**ABHD14A, Uncharacterized protein in Bos taurus**

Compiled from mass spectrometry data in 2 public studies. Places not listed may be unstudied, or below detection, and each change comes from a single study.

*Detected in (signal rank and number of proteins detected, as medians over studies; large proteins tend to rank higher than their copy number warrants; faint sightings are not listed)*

• MDBK cells; rank 540 of 3100 (1 study)
• MDBK cells (Bos taurus with Caprine alphaherpesvirus 1); rank 590 of 3100 (1 study)
• vitreous humor; rank 710 of 1200 (1 study)